**Equus caballus LANCL2 LanC lantibiotic synthetase component C-like 2 (bacterial)**

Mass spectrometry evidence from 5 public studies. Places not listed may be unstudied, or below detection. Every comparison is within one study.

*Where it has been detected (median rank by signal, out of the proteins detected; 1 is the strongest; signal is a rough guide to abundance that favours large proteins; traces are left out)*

articular cartilage | rank 1600 of 3000 (1 study)
deep digital flexor tendon | rank 1800 of 3900 (1 study)
common digital extensor tendon | rank 1900 of 3800 (1 study)
left atrium | rank 1700 of 3100 (3 studies, 1600 to 2300)
right atrium | rank 1900 of 3900 (2 studies, 1600 to 2200)
superficial digital flexor tendon | rank 2200 of 4600 (1 study)
left ventricle | rank 2100 of 3600 (2 studies, 1600 to 2700)
right ventricle | rank 2500 of 4600 (1 study)